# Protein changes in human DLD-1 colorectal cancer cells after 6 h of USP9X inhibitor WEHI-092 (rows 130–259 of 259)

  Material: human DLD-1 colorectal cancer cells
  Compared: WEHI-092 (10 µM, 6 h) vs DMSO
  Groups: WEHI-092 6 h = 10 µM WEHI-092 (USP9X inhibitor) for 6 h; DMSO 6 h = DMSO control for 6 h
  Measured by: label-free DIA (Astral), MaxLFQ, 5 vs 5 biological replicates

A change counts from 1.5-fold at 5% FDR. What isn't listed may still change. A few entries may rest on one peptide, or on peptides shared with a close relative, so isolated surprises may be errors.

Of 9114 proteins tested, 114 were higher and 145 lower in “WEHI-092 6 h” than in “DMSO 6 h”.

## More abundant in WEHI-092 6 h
gene	protein name	fold change	q
SINHCAF	SIN3-HDAC complex-associated factor	1.7x	0.004
RIC1	Guanine nucleotide exchange factor subunit RIC1	1.7x	0.03
CCND3	G1/S-specific cyclin-D3	1.7x	0.02
EPHA1	Ephrin type-A receptor 1	1.7x	0.03
ZNF516	Zinc finger protein 516	1.7x	0.01
SLC11A2	Natural resistance-associated macrophage protein 2	1.7x	0.05
C2CD2	C2 domain-containing protein 2	1.7x	0.04
KMT2E	Inactive histone-lysine N-methyltransferase 2E	1.7x	0.02
NUDT18	8-oxo-dGDP phosphatase NUDT18	1.6x	0.03
ABCD1	ATP-binding cassette sub-family D member 1	1.6x	0.05
KLHL26	Kelch-like protein 26	1.6x	0.03
CHKA	Choline kinase alpha	1.6x	0.03
KLHL20	Kelch-like protein 20	1.6x	0.03
ZNF57	Zinc finger protein 57	1.6x	0.02
RLIM	E3 ubiquitin-protein ligase RLIM	1.6x	0.03
SUMF1	Formylglycine-generating enzyme	1.6x	0.02
FBXO46	F-box only protein 46	1.6x	0.02
GPRC5C	G-protein coupled receptor family C group 5 member C	1.6x	0.01
CPTP	Ceramide-1-phosphate transfer protein	1.6x	0.02
AHCYL2	Adenosylhomocysteinase 3	1.6x	0.02
FAM117A	Protein FAM117A	1.6x	0.03
FAM76A	Protein FAM76A	1.6x	0.05
GDPD1	Lysophospholipase D GDPD1	1.5x	0.02
ERF	ETS domain-containing transcription factor ERF	1.5x	0.04
ID1	DNA-binding protein inhibitor ID-1	1.5x	0.03
NT5C3B	7-methylguanosine phosphate-specific 5'-nucleotidase	1.5x	0.004
RTTN	Rotatin	1.5x	0.04
LDAF1	Lipid droplet assembly factor 1	1.5x	0.05
TIGD5	Tigger transposable element-derived protein 5	1.5x	0.03
ARL13B	ADP-ribosylation factor-like protein 13B	1.5x	0.02
AFF1	AF4/FMR2 family member 1	1.5x	0.04
LRRC8E	Volume-regulated anion channel subunit LRRC8E	1.5x	0.03
MYO9B	Unconventional myosin-IXb	1.5x	0.03
SPNS1	Protein spinster homolog 1	1.5x	0.04
TOP2B	DNA topoisomerase 2-beta	1.5x	0.03
ZC3HC1	Zinc finger C3HC-type protein 1	1.5x	0.02
NUAK2	NUAK family SNF1-like kinase 2	1.5x	0.03
MAP3K1	Mitogen-activated protein kinase kinase kinase 1	1.5x	0.05

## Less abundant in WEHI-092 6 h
gene	name	fold change	q
DNAJC1	DnaJ homolog subfamily C member 1	1.8x	0.04
PTPRE	Receptor-type tyrosine-protein phosphatase epsilon	1.8x	0.03
TCHP	Trichoplein keratin filament-binding protein	1.8x	0.01
JDP2	Jun dimerization protein 2	1.8x	0.02
RNF135	E3 ubiquitin-protein ligase RNF135	1.8x	0.05
SKP1	S-phase kinase-associated protein 1	1.8x	0.02
SETDB1	Histone-lysine N-methyltransferase SETDB1	1.8x	0.004
SKA3	Spindle and kinetochore-associated protein 3	1.8x	0.02
BUD13	BUD13 homolog	1.8x	0.01
TAF7	Transcription initiation factor TFIID subunit 7	1.8x	0.01
CUEDC2	CUE domain-containing protein 2	1.7x	0.02
CAPRIN1	Caprin-1	1.7x	0.03
C9orf78	Splicing factor C9orf78	1.7x	0.03
CREG1	Protein CREG1	1.7x	0.03
E2F3	Transcription factor E2F3	1.7x	0.02
INAVA	Innate immunity activator protein	1.7x	0.02
CHMP4A	Charged multivesicular body protein 4a	1.7x	0.01
CCDC149	Coiled-coil domain-containing protein 149	1.7x	0.02
AIF1L	Allograft inflammatory factor 1-like	1.7x	0.03
HNRNPAB	Heterogeneous nuclear ribonucleoprotein A/B	1.7x	0.03
TMOD3	Tropomodulin-3	1.7x	0.03
BIRC5	Baculoviral IAP repeat-containing protein 5	1.7x	0.04
FEZ2	Fasciculation and elongation protein zeta-2	1.7x	0.02
CLGN	Calmegin	1.7x	0.05
PTPN18	Tyrosine-protein phosphatase non-receptor type 18	1.7x	0.05
CD63	CD63 antigen	1.7x	0.03
GPN2	GPN-loop GTPase 2	1.7x	0.03
UQCC2	Ubiquinol-cytochrome c reductase complex assembly factor 2	1.7x	0.02
SDCCAG8	Serologically defined colon cancer antigen 8	1.7x	0.04
CRYZL1	Quinone oxidoreductase-like protein 1	1.7x	0.01
STMN2	Stathmin-2	1.7x	0.03
CETN3	Centrin-3	1.7x	0.02
KRI1	Protein KRI1 homolog	1.6x	0.03
NDUFS6	NADH dehydrogenase [ubiquinone] iron-sulfur protein 6, mitochondrial	1.6x	0.02
E4F1	Transcription factor E4F1	1.6x	0.05
PSMA2	Proteasome subunit alpha type-2	1.6x	0.02
COX6B1	Cytochrome c oxidase subunit 6B1	1.6x	0.04
CAST	Calpastatin	1.6x	0.04
CDC42EP5	Cdc42 effector protein 5	1.6x	0.04
CD320	CD320 antigen	1.6x	0.04
SP6	Transcription factor Sp6	1.6x	0.05
SKA1	SKA complex subunit 1	1.6x	0.02
CWF19L1	CWF19-like protein 1	1.6x	0.04
MB	Myoglobin	1.6x	0.02
SCARA3	Scavenger receptor class A member 3	1.6x	0.02
PDCL	Phosducin-like protein	1.6x	0.02
TRIM44	Tripartite motif-containing protein 44	1.6x	0.03
UBE2R2	Ubiquitin-conjugating enzyme E2 R2	1.6x	0.03
ATP5ME	ATP synthase F(0) complex subunit e, mitochondrial	1.6x	0.03
DR1	Protein Dr1	1.6x	0.04
LAMB1	Laminin subunit beta-1	1.6x	0.03
CCDC124	Coiled-coil domain-containing protein 124	1.6x	0.03
POLR3H	DNA-directed RNA polymerase III subunit RPC8	1.6x	0.02
UBXN2A	UBX domain-containing protein 2A	1.6x	0.03
ANP32B	Acidic leucine-rich nuclear phosphoprotein 32 family member B	1.6x	0.05
ARHGEF6	Rho guanine nucleotide exchange factor 6	1.6x	0.05
TPP1	Tripeptidyl-peptidase 1	1.6x	0.03
KNOP1	Lysine-rich nucleolar protein 1	1.6x	0.03
TXNDC5	Thioredoxin domain-containing protein 5	1.6x	0.03
CCDC43	Coiled-coil domain-containing protein 43	1.6x	0.03
UBE2C	Ubiquitin-conjugating enzyme E2 C	1.6x	0.05
KNSTRN	Small kinetochore-associated protein	1.6x	0.02
CHMP2B	Charged multivesicular body protein 2b	1.6x	0.02
ZFP36L1	mRNA decay activator protein ZFP36L1	1.6x	0.01
SERF2	Small EDRK-rich factor 2	1.6x	0.03
MEAF6	Chromatin modification-related protein MEAF6	1.6x	0.04
GPBP1	Vasculin	1.6x	0.03
ZC3H8	Zinc finger CCCH domain-containing protein 8	1.6x	0.05
TMEM123	Porimin	1.6x	0.03
BORCS7	BLOC-1-related complex subunit 7	1.6x	0.03
EIF2AK1	Eukaryotic translation initiation factor 2-alpha kinase 1	1.6x	0.02
PDAP1	28 kDa heat- and acid-stable phosphoprotein	1.5x	0.02
PPP3R1	Calcineurin subunit B type 1	1.5x	0.03
DNAJC9	DnaJ homolog subfamily C member 9	1.5x	0.02
EIF4H	Eukaryotic translation initiation factor 4H	1.5x	0.01
ADRM1	Proteasomal ubiquitin receptor ADRM1	1.5x	0.02
RPL5	Large ribosomal subunit protein uL18	1.5x	0.02
ISOC2	Isochorismatase domain-containing protein 2	1.5x	0.02
STAT2	Signal transducer and activator of transcription 2	1.5x	0.03
GGCT	Gamma-glutamylcyclotransferase	1.5x	0.05
TMBIM1	Protein lifeguard 3	1.5x	0.03
AIP	AH receptor-interacting protein	1.5x	0.04
LAMP2	Lysosome-associated membrane glycoprotein 2	1.5x	0.05
CRCP	DNA-directed RNA polymerase III subunit RPC9	1.5x	0.02
NPC2	NPC intracellular cholesterol transporter 2	1.5x	0.03
TNNC1	Troponin C, slow skeletal and cardiac muscles	1.5x	0.03
SMYD4	Protein-lysine N-methyltransferase SMYD4	1.5x	0.02
PKN3	Serine/threonine-protein kinase N3	1.5x	0.03
ZNF706	Zinc finger protein 706	1.5x	0.04
SMS	Spermine synthase	1.5x	0.04
SPAG7	Sperm-associated antigen 7	1.5x	0.04
ANP32E	Acidic leucine-rich nuclear phosphoprotein 32 family member E	1.5x	0.03